Title: Spliceosome associated factor 3, U4/U6 recycling protein (sart3), Danio rerio

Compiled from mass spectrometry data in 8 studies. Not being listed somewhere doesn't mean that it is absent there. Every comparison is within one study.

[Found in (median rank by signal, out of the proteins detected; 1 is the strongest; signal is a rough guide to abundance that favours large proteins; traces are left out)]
sperm | no. 760 of 4700 (1 study)
embryo | no. 930 of 5700 (2 studies, 720 to 1100)
larva | no. 1600 of 6000 (1 study)
atrium | no. 1700 of 5300 (1 study)
ventricle | no. 1800 of 5000 (1 study)
liver | no. 2500 of 5200 (1 study)
PAC2 cells | no. 3200 of 6400 (1 study)
larval trunk | no. 3800 of 5700 (1 study)